# Bifunctional oligoribonuclease and PAP phosphatase NrnA (nrnA) in Mycobacterium tuberculosis

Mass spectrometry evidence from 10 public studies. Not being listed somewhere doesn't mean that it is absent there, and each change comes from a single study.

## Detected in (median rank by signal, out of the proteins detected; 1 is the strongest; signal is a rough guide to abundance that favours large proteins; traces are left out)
  cultured cells — no. 1000 of 2300 (8 studies, middle half 860 to 1100)

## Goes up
  cell pellets of Mycobacterium tuberculosis cultures | streptomycin and telaprevir vs streptomycin alone | 1.5-fold (n=3)

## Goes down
  culture filtrate of Mycobacterium tuberculosis clinical isolate S169 cultures | acid stress pH 4.5 vs pH 6.5 | 5.7-fold (n=3)